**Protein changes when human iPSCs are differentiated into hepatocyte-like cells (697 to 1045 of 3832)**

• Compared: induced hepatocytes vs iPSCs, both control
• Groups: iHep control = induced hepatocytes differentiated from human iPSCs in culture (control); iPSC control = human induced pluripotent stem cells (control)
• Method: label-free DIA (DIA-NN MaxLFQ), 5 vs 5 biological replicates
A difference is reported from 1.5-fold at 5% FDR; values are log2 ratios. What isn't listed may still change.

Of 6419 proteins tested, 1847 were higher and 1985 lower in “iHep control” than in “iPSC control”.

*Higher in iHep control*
• AK3, GTP:AMP phosphotransferase AK3, mitochondrial | +2.4, 5/5 agree, q=2e-11
• H1-0, Histone H1.0 | +2.4, 5/5 agree, q=2e-10
• SLC35B3, Adenosine 3'-phospho 5'-phosphosulfate transporter 2 | +2.4, 5/5 agree, q=1e-09
• SLC27A2, Long-chain fatty acid transport protein 2 | +2.4, 5/5 agree, q=8e-10
• DMD, Dystrophin | +2.4, 5/5 agree, q=1e-11
• CYB5A, Cytochrome b5 | +2.3, 5/5 agree, q=7e-10
• PALM2AKAP2, PALM2-AKAP2 fusion protein | +2.3, 5/5 agree, q=4e-09
• ARSA, Arylsulfatase A | +2.3, 5/5 agree, q=1e-09
• KRT7, Keratin, type II cytoskeletal 7 | +2.3, 5/5 agree, q=5e-09
• MPPE1, Metallophosphoesterase 1 | +2.3, 5/5 agree, q=5e-05
• MACROH2A1, Core histone macro-H2A.1 | +2.3, 5/5 agree, q=2e-09
• RHOC, Rho-related GTP-binding protein RhoC | +2.3, 5/5 agree, q=1e-09
• BCAT2, Branched-chain-amino-acid aminotransferase, mitochondrial | +2.3, 5/5 agree, q=2e-11
• PECR, Peroxisomal trans-2-enoyl-CoA reductase | +2.3, 5/5 agree, q=7e-10
• CMAS, N-acylneuraminate cytidylyltransferase | +2.3, 5/5 agree, q=2e-10
• PDLIM3, PDZ and LIM domain protein 3 | +2.3, 5/5 agree, q=4e-07
• FAM177A1, Protein FAM177A1 | +2.3, 5/5 agree, q=3e-08
• NAXD, ATP-dependent (S)-NAD(P)H-hydrate dehydratase | +2.3, 5/5 agree, q=5e-11
• ACAA2, 3-ketoacyl-CoA thiolase, mitochondrial | +2.3, 5/5 agree, q=7e-12
• ASPH, Aspartyl/asparaginyl beta-hydroxylase | +2.3, 5/5 agree, q=9e-12
• MSRB2, Methionine-R-sulfoxide reductase B2, mitochondrial | +2.3, 5/5 agree, q=1e-10
• UBL3, Ubiquitin-like protein 3 | +2.3, 5/5 agree, q=5e-06
• DECR1, 2,4-dienoyl-CoA reductase [(3E)-enoyl-CoA-producing], mitochondrial | +2.3, 5/5 agree, q=4e-11
• STX3, Syntaxin-3 | +2.3, 5/5 agree, q=3e-10
• GLRX, Glutaredoxin-1 | +2.3, 5/5 agree, q=8e-07
• DECR2, Peroxisomal 2,4-dienoyl-CoA reductase [(3E)-enoyl-CoA-producing] | +2.2, 5/5 agree, q=4e-10
• ACOX3, Peroxisomal acyl-coenzyme A oxidase 3 | +2.2, 5/5 agree, q=1e-07
• SLC25A25, Mitochondrial adenyl nucleotide antiporter SLC25A25 | +2.2, 5/5 agree, q=2e-05
• ARFGAP3, ADP-ribosylation factor GTPase-activating protein 3 | +2.2, 5/5 agree, q=3e-10
• SEC22B, Vesicle-trafficking protein SEC22b | +2.2, 5/5 agree, q=7e-11
• ACSS3, Acyl-CoA synthetase short-chain family member 3, mitochondrial | +2.2, 5/5 agree, q=5e-12
• FBXO2, F-box only protein 2 | +2.2, 5/5 agree, q=1e-11
• ETFDH, Electron transfer flavoprotein-ubiquinone oxidoreductase, mitochondrial | +2.2, 5/5 agree, q=2e-09
• DDX49, Probable ATP-dependent RNA helicase DDX49 | +2.2, 5/5 agree, q=0.0006
• FUT8, Alpha-(1,6)-fucosyltransferase | +2.2, 5/5 agree, q=1e-10
• NPC2, NPC intracellular cholesterol transporter 2 | +2.2, 5/5 agree, q=3e-11
• IKBIP, Inhibitor of nuclear factor kappa-B kinase-interacting protein | +2.2, 5/5 agree, q=3e-07
• PYGL, Glycogen phosphorylase, liver form | +2.2, 5/5 agree, q=4e-11
• CMPK1, UMP-CMP kinase | +2.2, 5/5 agree, q=3e-10
• ATP2B4, Plasma membrane calcium-transporting ATPase 4 | +2.2, 5/5 agree, q=2e-12
• STXBP2, Syntaxin-binding protein 2 | +2.2, 5/5 agree, q=3e-12
• MPC1, Mitochondrial pyruvate carrier 1 | +2.2, 5/5 agree, q=3e-07
• ATP1B1, Sodium/potassium-transporting ATPase subunit beta-1 | +2.2, 5/5 agree, q=3e-10
• AGFG2, Arf-GAP domain and FG repeat-containing protein 2 | +2.2, 5/5 agree, q=0.002
• ECH1, Delta(3,5)-Delta(2,4)-dienoyl-CoA isomerase, mitochondrial | +2.2, 5/5 agree, q=3e-10
• ARSB, Arylsulfatase B | +2.2, 5/5 agree, q=1e-11
• GAMT, Guanidinoacetate N-methyltransferase | +2.2, 5/5 agree, q=2e-08
• GUK1, Guanylate kinase | +2.2, 5/5 agree, q=6e-10
• CNN1, Calponin-1 | +2.2, 5/5 agree, q=4e-10
• MOSPD1, Motile sperm domain-containing protein 1 | +2.2, 5/5 agree, q=2e-07
• MICAL2, [F-actin]-monooxygenase MICAL2 | +2.2, 5/5 agree, q=7e-11
• ARNT, Aryl hydrocarbon receptor nuclear translocator | +2.2, 3/3 agree, q=1e-05
• PYGB, Glycogen phosphorylase, brain form | +2.1, 5/5 agree, q=5e-10
• ATP5F1D, ATP synthase F(1) complex subunit delta, mitochondrial | +2.1, 5/5 agree, q=0.0002
• ACP2, Lysosomal acid phosphatase | +2.1, 5/5 agree, q=9e-12
• TMEM135, Transmembrane protein 135 | +2.1, 5/5 agree, q=5e-07
• HEBP1, Heme-binding protein 1 | +2.1, 5/5 agree, q=9e-11
• SPATA20, Spermatogenesis-associated protein 20 | +2.1, 5/5 agree, q=1e-09
• STIM1, Stromal interaction molecule 1 | +2.1, 5/5 agree, q=2e-11
• MAML1, Mastermind-like protein 1 | +2.1, 2/2 agree, q=3e-05
• MAVS, Mitochondrial antiviral-signaling protein | +2.1, 5/5 agree, q=2e-09
• PHPT1, 14 kDa phosphohistidine phosphatase | +2.1, 5/5 agree, q=1e-08
• HMGCS2, Hydroxymethylglutaryl-CoA synthase, mitochondrial | +2.1, 5/5 agree, q=4e-06
• PLIN3, Perilipin-3 | +2.1, 5/5 agree, q=8e-10
• SOD2, Superoxide dismutase [Mn], mitochondrial | +2.1, 5/5 agree, q=7e-08
• TVP23B, Golgi apparatus membrane protein TVP23 homolog B | +2.1, 5/5 agree, q=4e-08
• CYB5R3, NADH-cytochrome b5 reductase 3 | +2.1, 5/5 agree, q=4e-10
• PRCP, Lysosomal Pro-X carboxypeptidase | +2.1, 5/5 agree, q=4e-10
• LNPK, Endoplasmic reticulum junction formation protein lunapark | +2.1, 5/5 agree, q=4e-11
• SCAMP2, Secretory carrier-associated membrane protein 2 | +2.1, 5/5 agree, q=7e-11
• B4GALT7, Beta-1,4-galactosyltransferase 7 | +2.1, 5/5 agree, q=6e-10
• PPA2, Inorganic pyrophosphatase 2, mitochondrial | +2.1, 5/5 agree, q=2e-11
• HTRA2, Serine protease HTRA2, mitochondrial | +2.1, 5/5 agree, q=1e-10
• SEC24A, Protein transport protein Sec24A | +2.1, 5/5 agree, q=5e-10
• MAN2A2, Alpha-mannosidase 2x | +2.1, 5/5 agree, q=2e-08
• BDH1, D-beta-hydroxybutyrate dehydrogenase, mitochondrial | +2.1, 5/5 agree, q=2e-06
• GORASP1, Golgi reassembly-stacking protein 1 | +2.1, 5/5 agree, q=7e-09
• RFLNA, Refilin-A | +2.1, 5/5 agree, q=1e-05
• KIF13B, Kinesin-like protein KIF13B | +2.1, 5/5 agree, q=1e-10
• CDC42EP4, Cdc42 effector protein 4 | +2.1, 5/5 agree, q=1e-10
• AP1S1, AP-1 complex subunit sigma-1A | +2.0, 5/5 agree, q=8e-09
• LAMB1, Laminin subunit beta-1 | +2.0, 5/5 agree, q=2e-11
• HSPG2, Basement membrane-specific heparan sulfate proteoglycan core protein | +2.0, 5/5 agree, q=2e-10
• QPRT, Nicotinate-nucleotide pyrophosphorylase [carboxylating] | +2.0, 5/5 agree, q=5e-10
• BPHL, Serine hydrolase BPHL | +2.0, 5/5 agree, q=1e-10
• GLT8D1, Glycosyltransferase 8 domain-containing protein 1 | +2.0, 5/5 agree, q=8e-10
• SEPTIN11, Septin-11 | +2.0, 5/5 agree, q=9e-10

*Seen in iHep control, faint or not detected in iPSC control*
• WNT11, Protein Wnt-11 | 5/5 replicates
• HERPUD1, Homocysteine-responsive endoplasmic reticulum-resident ubiquitin-like domain member 1 protein | 5/5 replicates
• MGLL, Monoglyceride lipase | 5/5 replicates
• PMM1, Phosphomannomutase 1 | 5/5 replicates
• SOAT2, Sterol O-acyltransferase 2 | 5/5 replicates
• GALNT11, Polypeptide N-acetylgalactosaminyltransferase 11 | 5/5 replicates
• COL2A1, Collagen alpha-1(II) chain | 5/5 replicates
• KDELR3, ER lumen protein-retaining receptor 3 | 5/5 replicates
• SYNE3, Nesprin-3 | 5/5 replicates
• TMC4, Voltage-gated chloride channel TMC4 | 5/5 replicates
• HPN, Serine protease hepsin | 5/5 replicates
• SLC43A2, Large neutral amino acids transporter small subunit 4 | 5/5 replicates
• GIPC2, PDZ domain-containing protein GIPC2 | 5/5 replicates
• CFB, Complement factor B | 5/5 replicates
• SLC25A30, Kidney mitochondrial carrier protein 1 | 5/5 replicates
• TMPRSS6, Transmembrane protease serine 6 | 4/5 replicates
• DHX32, Putative pre-mRNA-splicing factor ATP-dependent RNA helicase DHX32 | 5/5 replicates
• ST3GAL6, Type 2 lactosamine alpha-2,3-sialyltransferase | 5/5 replicates
• GBP2, Guanylate-binding protein 2 | 5/5 replicates
• DTX3L, E3 ubiquitin-protein ligase DTX3L | 5/5 replicates
• MYO9A, Unconventional myosin-IXa | 5/5 replicates
• DYNLT3, Dynein light chain Tctex-type 3 | 5/5 replicates
• GALNT16, Polypeptide N-acetylgalactosaminyltransferase 16 | 5/5 replicates
• FHIP2B, FHF complex subunit HOOK-interacting protein 2B | 5/5 replicates
• GPSM1, G-protein-signaling modulator 1 | 5/5 replicates
• SIRT2, NAD-dependent protein deacetylase sirtuin-2 | 4/5 replicates
• SORBS2, Sorbin and SH3 domain-containing protein 2 | 4/5 replicates
• WIPF1, WAS/WASL-interacting protein family member 1 | 4/5 replicates
• MYH11, Myosin-11 | 5/5 replicates
• LRRN4, Leucine-rich repeat neuronal protein 4 | 5/5 replicates
• ERAP2, Endoplasmic reticulum aminopeptidase 2 | 5/5 replicates
• KALRN, Kalirin | 5/5 replicates
• PRODH2, Hydroxyproline dehydrogenase | 5/5 replicates
• INMT, Indolethylamine N-methyltransferase | 5/5 replicates
• AKR1D1, Aldo-keto reductase family 1 member D1 | 4/5 replicates
• AGXT2, Alanine--glyoxylate aminotransferase 2, mitochondrial | 5/5 replicates
• ITGB8, Integrin beta-8 | 5/5 replicates
• ACSM3, Acyl-coenzyme A synthetase ACSM3, mitochondrial | 5/5 replicates
• SYNPO, Synaptopodin | 5/5 replicates
• SDK2, Protein sidekick-2 | 5/5 replicates
• BST1, ADP-ribosyl cyclase/cyclic ADP-ribose hydrolase 2 | 5/5 replicates
• ABHD15, Protein ABHD15 | 5/5 replicates
• LOX, Protein-lysine 6-oxidase | 5/5 replicates
• LIMCH1, LIM and calponin homology domains-containing protein 1 | 5/5 replicates
• MAN1A1, Mannosyl-oligosaccharide 1,2-alpha-mannosidase IA | 5/5 replicates
• GDF15, Growth/differentiation factor 15 | 5/5 replicates
• TLCD4, TLC domain-containing protein 4 | 4/5 replicates
• SETD7, Histone-lysine N-methyltransferase SETD7 | 5/5 replicates
• FGF17, Fibroblast growth factor 17 | 4/5 replicates
• SERPINA5, Plasma serine protease inhibitor | 5/5 replicates
• MIGA1, Mitoguardin 1 | 5/5 replicates
• LMBRD2, G-protein coupled receptor-associated protein LMBRD2 | 5/5 replicates
• CDK18, Cyclin-dependent kinase 18 | 5/5 replicates
• ACSS2, Acetyl-coenzyme A synthetase, cytoplasmic | 5/5 replicates
• IQCJ-SCHIP1/SCHIP1, IQCJ-SCHIP1 readthrough transcript protein | 5/5 replicates
• FRZB, Secreted frizzled-related protein 3 | 5/5 replicates
• PTPRE, Receptor-type tyrosine-protein phosphatase epsilon | 5/5 replicates
• ERICH5, Glutamate-rich protein 5 | 5/5 replicates
• CD302, CD302 antigen | 5/5 replicates
• TDRD7, Tudor domain-containing protein 7 | 5/5 replicates
• VSIR, V-type immunoglobulin domain-containing suppressor of T-cell activation | 5/5 replicates
• ARHGAP10, Rho GTPase-activating protein 10 | 4/5 replicates
• FMO4, Dimethylaniline monooxygenase [N-oxide-forming] 4 | 5/5 replicates
• IGF2, Insulin-like growth factor 2 | 5/5 replicates
• GAS7, Growth arrest-specific protein 7 | 4/5 replicates
• ESAM, Endothelial cell-selective adhesion molecule | 5/5 replicates
• RUFY3, Protein RUFY3 | 5/5 replicates
• PLCG2, 1-phosphatidylinositol 4,5-bisphosphate phosphodiesterase gamma-2 | 5/5 replicates
• FLRT2, Leucine-rich repeat transmembrane protein FLRT2 | 4/5 replicates
• RHOBTB3, Rho-related BTB domain-containing protein 3 | 5/5 replicates
• AMOT, Angiomotin | 5/5 replicates
• NRP1, Neuropilin-1 | 5/5 replicates
• AVL9, Late secretory pathway protein AVL9 homolog | 5/5 replicates
• TGFB2, Transforming growth factor beta-2 proprotein | 5/5 replicates
• SNCA, Alpha-synuclein | 4/5 replicates
• FGL1, Fibrinogen-like protein 1 | 4/5 replicates
• PBLD, Phenazine biosynthesis-like domain-containing protein | 5/5 replicates
• RAB3IL1, Guanine nucleotide exchange factor for Rab-3A | 5/5 replicates
• SLC26A2, Sulfate transporter | 5/5 replicates
• NPNT, Nephronectin | 5/5 replicates
• ADCK5, Uncharacterized aarF domain-containing protein kinase 5 | 5/5 replicates
• MAPK8IP3, C-Jun-amino-terminal kinase-interacting protein 3 | 5/5 replicates
• EVI5, Ecotropic viral integration site 5 protein homolog | 4/5 replicates
• PHC2, Polyhomeotic-like protein 2 | 5/5 replicates
• TOM1L2, TOM1-like protein 2 | 5/5 replicates
• PTK2B, Protein-tyrosine kinase 2-beta | 5/5 replicates
• ENPEP, Glutamyl aminopeptidase | 5/5 replicates

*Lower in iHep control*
• ARID3B, AT-rich interactive domain-containing protein 3B | -1.8, 5/5 agree, q=7e-10
• TSR1, Pre-rRNA-processing protein TSR1 homolog | -1.8, 5/5 agree, q=9e-09
• MRFAP1, MORF4 family-associated protein 1 | -1.8, 5/5 agree, q=1e-07
• TXLNG, Gamma-taxilin | -1.8, 5/5 agree, q=3e-10
• JMJD1C, Probable JmjC domain-containing histone demethylation protein 2C | -1.8, 3/3 agree, q=1e-08
• UTP18, U3 small nucleolar RNA-associated protein 18 homolog | -1.8, 5/5 agree, q=3e-09
• KDM2A, Lysine-specific demethylase 2A | -1.8, 2/2 agree, q=0.0002
• FKBP4, Peptidyl-prolyl cis-trans isomerase FKBP4 | -1.8, 5/5 agree, q=1e-10
• KNOP1, Lysine-rich nucleolar protein 1 | -1.8, 5/5 agree, q=2e-10
• WDR43, WD repeat-containing protein 43 | -1.8, 5/5 agree, q=2e-08
• ZNF225, Zinc finger protein 225 | -1.8, 3/3 agree, q=4e-06
• MSH6, DNA mismatch repair protein Msh6 | -1.8, 5/5 agree, q=3e-08
• SDAD1, Protein SDA1 homolog | -1.8, 5/5 agree, q=3e-10
• L1RE1, LINE-1 retrotransposable element ORF1 protein | -1.8, 5/5 agree, q=9e-09
• DDX31, ATP-dependent DNA helicase DDX31 | -1.8, 5/5 agree, q=5e-09
• HMGB3, High mobility group protein B3 | -1.8, 5/5 agree, q=2e-07
• ZNF675, Zinc finger protein 675 | -1.8, 5/5 agree, q=3e-07
• ZNF773, Zinc finger protein 773 | -1.8, 5/5 agree, q=2e-08
• MT1F, Metallothionein-1F | -1.8, 5/5 agree, q=2e-05
• TCN2, Transcobalamin-2 | -1.8, 5/5 agree, q=2e-05
• EHMT2, Histone-lysine N-methyltransferase EHMT2 | -1.8, 2/2 agree, q=5e-05
• IGFBP2, Insulin-like growth factor-binding protein 2 | -1.8, 5/5 agree, q=4e-10
• MINPP1, Multiple inositol polyphosphate phosphatase 1 | -1.8, 4/4 agree, q=0.0002
• TOB2, Protein Tob2 | -1.8, 4/4 agree, q=1e-06
• UBE2O, (E3-independent) E2 ubiquitin-conjugating enzyme | -1.8, 5/5 agree, q=5e-10
• TBC1D15, TBC1 domain family member 15 | -1.8, 5/5 agree, q=8e-10
• STMN1, Stathmin | -1.8, 5/5 agree, q=1e-10
• MRM1, rRNA methyltransferase 1, mitochondrial | -1.8, 5/5 agree, q=9e-09
• ZMYM4, Zinc finger MYM-type protein 4 | -1.8, 3/3 agree, q=1e-08
• VANGL2, Vang-like protein 2 | -1.8, 5/5 agree, q=3e-08
• NAV1, Neuron navigator 1 | -1.7, 3/3 agree, q=3e-06
• NOLC1, Nucleolar and coiled-body phosphoprotein 1 | -1.7, 5/5 agree, q=4e-09
• CDK5RAP1, Mitochondrial tRNA methylthiotransferase CDK5RAP1 | -1.7, 5/5 agree, q=4e-09
• GTF3C5, General transcription factor 3C polypeptide 5 | -1.7, 5/5 agree, q=3e-10
• MCL1, Induced myeloid leukemia cell differentiation protein Mcl-1 | -1.7, 3/3 agree, q=1e-05
• DZIP3, E3 ubiquitin-protein ligase DZIP3 | -1.7, 2/2 agree, q=6e-06
• RRM1, Ribonucleoside-diphosphate reductase large subunit | -1.7, 5/5 agree, q=4e-11
• ACOT7, Cytosolic acyl coenzyme A thioester hydrolase | -1.7, 5/5 agree, q=3e-10
• HSPBP1, Hsp70-binding protein 1 | -1.7, 5/5 agree, q=1e-10
• PGAP6, Post-GPI attachment to proteins factor 6 | -1.7, 3/3 agree, q=2e-06
• ADGRL2, Adhesion G protein-coupled receptor L2 | -1.7, 5/5 agree, q=1e-08
• GPRIN1, G protein-regulated inducer of neurite outgrowth 1 | -1.7, 2/2 agree, q=1e-05
• KCTD2, BTB/POZ domain-containing protein KCTD2 | -1.7, 5/5 agree, q=4e-08
• SERBP1, SERPINE1 mRNA-binding protein 1 | -1.7, 5/5 agree, q=5e-11
• GATAD1, GATA zinc finger domain-containing protein 1 | -1.7, 2/2 agree, q=4e-05
• TARS1, Threonine--tRNA ligase 1, cytoplasmic | -1.7, 5/5 agree, q=3e-09
• SLC7A1, High affinity cationic amino acid transporter 1 | -1.7, 2/2 agree, q=8e-08
• SUMO1, Small ubiquitin-related modifier 1 | -1.7, 5/5 agree, q=8e-10
• SUZ12, Polycomb protein SUZ12 | -1.7, 4/4 agree, q=1e-07
• MYBBP1A, Myb-binding protein 1A | -1.7, 5/5 agree, q=2e-09
• ZNF219, Zinc finger protein 219 | -1.7, 5/5 agree, q=2e-07
• DDX39A, ATP-dependent RNA helicase DDX39A | -1.7, 5/5 agree, q=1e-10
• YJU2, Splicing factor YJU2 | -1.7, 5/5 agree, q=1e-07
• SURF6, Surfeit locus protein 6 | -1.7, 5/5 agree, q=2e-08
• PRMT1, Protein arginine N-methyltransferase 1 | -1.7, 5/5 agree, q=1e-09
• RRP1, Ribosomal RNA processing protein 1 homolog A | -1.7, 5/5 agree, q=6e-10
• CA14, Carbonic anhydrase 14 | -1.7, 3/3 agree, q=5e-06
• EPHA1, Ephrin type-A receptor 1 | -1.7, 5/5 agree, q=6e-09
• NDRG3, Protein NDRG3 | -1.7, 4/4 agree, q=9e-08
• ATF7IP, Activating transcription factor 7-interacting protein 1 | -1.7, 5/5 agree, q=2e-06
• PES1, Pescadillo homolog | -1.7, 5/5 agree, q=9e-09
• ADSS2, Adenylosuccinate synthetase isozyme 2 | -1.7, 5/5 agree, q=4e-08
• TBRG4, FAST kinase domain-containing protein 4 | -1.7, 5/5 agree, q=2e-10
• AARSD1, Alanyl-tRNA editing protein Aarsd1 | -1.7, 4/4 agree, q=3e-08
• DUSP11, RNA/RNP complex-1-interacting phosphatase | -1.7, 2/2 agree, q=2e-06
• L1CAM, Neural cell adhesion molecule L1 | -1.7, 4/4 agree, q=2e-07
• UBL7, Ubiquitin-like protein 7 | -1.7, 2/2 agree, q=3e-05
• NIFK, MKI67 FHA domain-interacting nucleolar phosphoprotein | -1.7, 5/5 agree, q=3e-08
• JPT1, Jupiter microtubule associated homolog 1 | -1.7, 5/5 agree, q=3e-09
• ACACA, Acetyl-CoA carboxylase 1 | -1.6, 5/5 agree, q=2e-07
• CACYBP, Calcyclin-binding protein | -1.6, 5/5 agree, q=1e-08
• MTHFD1L, Monofunctional C1-tetrahydrofolate synthase, mitochondrial | -1.6, 5/5 agree, q=9e-10
• ANAPC4, Anaphase-promoting complex subunit 4 | -1.6, 5/5 agree, q=2e-06
• SLIRP, SRA stem-loop-interacting RNA-binding protein, mitochondrial | -1.6, 5/5 agree, q=3e-09
• ZNF124, Zinc finger protein 124 | -1.6, 5/5 agree, q=3e-07
• NME1, Nucleoside diphosphate kinase A | -1.6, 5/5 agree, q=2e-08
• RPL38, Large ribosomal subunit protein eL38 | -1.6, 5/5 agree, q=2e-09
• MSH2, DNA mismatch repair protein Msh2 | -1.6, 5/5 agree, q=2e-09
• MARCKSL1, MARCKS-related protein | -1.6, 5/5 agree, q=2e-07
• TLK2, Serine/threonine-protein kinase tousled-like 2 | -1.6, 5/5 agree, q=8e-08
• PRR12, Proline-rich protein 12 | -1.6, 5/5 agree, q=1e-09
• FCF1, rRNA-processing protein FCF1 homolog | -1.6, 3/3 agree, q=4e-07
• RFC3, Replication factor C subunit 3 | -1.6, 5/5 agree, q=8e-10
• CRELD2, Protein disulfide isomerase CRELD2 | -1.6, 5/5 agree, q=2e-07
• MEX3A, RNA-binding protein MEX3A | -1.6, 5/5 agree, q=9e-08
• C18orf21, UPF0711 protein C18orf21 | -1.6, 4/4 agree, q=3e-06
• C11orf98, Uncharacterized protein C11orf98 | -1.6, 5/5 agree, q=2e-09

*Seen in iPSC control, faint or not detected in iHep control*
• AUTS2, Autism susceptibility gene 2 protein | 5/5 replicates
• POLR3K, DNA-directed RNA polymerase III subunit RPC10 | 5/5 replicates
• PLEKHO2, Pleckstrin homology domain-containing family O member 2 | 5/5 replicates
• CALB1, Calbindin | 4/5 replicates
• ZSCAN12, Zinc finger and SCAN domain-containing protein 12 | 5/5 replicates
• SLC7A2, Cationic amino acid transporter 2 | 5/5 replicates
• TCF12, Transcription factor 12 | 5/5 replicates
• WDR4, tRNA (guanine-N(7)-)-methyltransferase non-catalytic subunit WDR4 | 5/5 replicates
• TOR3A, Torsin-3A | 5/5 replicates
• ZNF8, Zinc finger protein 8 | 5/5 replicates
• ZNF268, Zinc finger protein 268 | 5/5 replicates
• CDCA2, Cell division cycle-associated protein 2 | 5/5 replicates
• NDC80, Kinetochore protein NDC80 homolog | 5/5 replicates
• RNASEH2C, Ribonuclease H2 subunit C | 5/5 replicates
• SKA2, Spindle and kinetochore-associated protein 2 | 5/5 replicates
• TULP3, Tubby-related protein 3 | 5/5 replicates
• SREBF1, Sterol regulatory element-binding protein 1 | 5/5 replicates
• INCENP, Inner centromere protein | 5/5 replicates
• AMIGO3, Amphoterin-induced protein 3 | 5/5 replicates
• ZNF423, Zinc finger protein 423 | 5/5 replicates
• ZNF205, Transcriptional repressor RHIT | 5/5 replicates
• RARRES2, Retinoic acid receptor responder protein 2 | 5/5 replicates
• CCDC138, Coiled-coil domain-containing protein 138 | 4/5 replicates
• BRCA2, Breast cancer type 2 susceptibility protein | 5/5 replicates
• TONSL, Tonsoku-like protein | 5/5 replicates
• CCNB2, G2/mitotic-specific cyclin-B2 | 5/5 replicates
• CD40, Tumor necrosis factor receptor superfamily member 5 | 5/5 replicates
• HMG20B, SWI/SNF-related matrix-associated actin-dependent regulator of chromatin subfamily E member 1-related | 5/5 replicates
• LRP8, Low-density lipoprotein receptor-related protein 8 | 5/5 replicates
• ACTR5, Actin-related protein 5 | 5/5 replicates
• MT1H, Metallothionein-1H | 5/5 replicates
• HYAL2, Hyaluronidase-2 | 4/5 replicates
• STK4, Serine/threonine-protein kinase 4 | 5/5 replicates
• PWWP2A, PWWP domain-containing protein 2A | 5/5 replicates
• IQGAP3, Ras GTPase-activating-like protein IQGAP3 | 5/5 replicates
• FAR2, Fatty acyl-CoA reductase 2 | 5/5 replicates
• CACNA2D2, Voltage-dependent calcium channel subunit alpha-2/delta-2 | 5/5 replicates
• SLC6A8, Sodium- and chloride-dependent creatine transporter 1 | 4/5 replicates
• OLFM2, Noelin-2 | 5/5 replicates
• HMMR, Hyaluronan mediated motility receptor | 5/5 replicates
• PRC1, Protein regulator of cytokinesis 1 | 5/5 replicates
• PCGF2, Polycomb group RING finger protein 2 | 5/5 replicates
• CHST11, Carbohydrate sulfotransferase 11 | 5/5 replicates
• CHAF1A, Chromatin assembly factor 1 subunit A | 5/5 replicates
• NLE1, Notchless protein homolog 1 | 5/5 replicates
• NOPCHAP1, NOP protein chaperone 1 | 5/5 replicates
• ERVK-24/ERVK-10, Endogenous retrovirus group K member 24 Gag polyprotein | 5/5 replicates
• ID1, DNA-binding protein inhibitor ID-1 | 5/5 replicates
• SUSD5, Sushi domain-containing protein 5 | 5/5 replicates
• PACC1, Proton-activated chloride channel | 4/5 replicates
• SLC19A2, Thiamine transporter 1 | 4/5 replicates
• TOP2A, DNA topoisomerase 2-alpha | 5/5 replicates
• PKD2, Polycystin-2 | 5/5 replicates
• ZIC5, Zinc finger protein ZIC 5 | 5/5 replicates
• UBR7, Putative E3 ubiquitin-protein ligase UBR7 | 5/5 replicates
• WDR74, WD repeat-containing protein 74 | 4/5 replicates
• SGCB, Beta-sarcoglycan | 4/5 replicates
• BUB1, Mitotic checkpoint serine/threonine-protein kinase BUB1 | 5/5 replicates
• TYMS, Thymidylate synthase | 5/5 replicates
• FANCI, Fanconi anemia group I protein | 5/5 replicates
• PHF12, PHD finger protein 12 | 5/5 replicates
• PLCH1, 1-phosphatidylinositol 4,5-bisphosphate phosphodiesterase eta-1 | 5/5 replicates
• COL9A3, Collagen alpha-3(IX) chain | 5/5 replicates
• GINS3, DNA replication complex GINS protein PSF3 | 5/5 replicates
• TRIP13, Pachytene checkpoint protein 2 homolog | 5/5 replicates
• PCDHB5, Protocadherin beta-5 | 5/5 replicates
• POLR3G, DNA-directed RNA polymerase III subunit RPC7 | 5/5 replicates
• ZNF317, Zinc finger protein 317 | 5/5 replicates
• UTP6, U3 small nucleolar RNA-associated protein 6 homolog | 5/5 replicates
• DGCR2, Integral membrane protein DGCR2/IDD | 5/5 replicates
• PCDHB2, Protocadherin beta-2 | 5/5 replicates
• CCDC88C, Protein Daple | 5/5 replicates
• CCDC88A, Girdin | 5/5 replicates
• TMEM237, Transmembrane protein 237 | 5/5 replicates
• CDK2AP2, Cyclin-dependent kinase 2-associated protein 2 | 4/5 replicates
• EYA3, Protein phosphatase EYA3 | 5/5 replicates
• ZNHIT6, Box C/D snoRNA protein 1 | 5/5 replicates
• BMPR1A, Bone morphogenetic protein receptor type-1A | 5/5 replicates
• TRUB2, Pseudouridylate synthase TRUB2, mitochondrial | 5/5 replicates
• RFX3, Transcription factor RFX3 | 5/5 replicates
• PDP2, [Pyruvate dehydrogenase [acetyl-transferring]]-phosphatase 2, mitochondrial | 5/5 replicates
• CBR3, Carbonyl reductase [NADPH] 3 | 5/5 replicates
• POLR3F, DNA-directed RNA polymerase III subunit RPC6 | 4/5 replicates
• SEPTIN3, Neuronal-specific septin-3 | 5/5 replicates
• ATP1A2, Sodium/potassium-transporting ATPase subunit alpha-2 | 5/5 replicates
• PALD1, Paladin | 5/5 replicates
• SYT1, Synaptotagmin-1 | 5/5 replicates
• SEC14L1, SEC14-like protein 1 | 4/5 replicates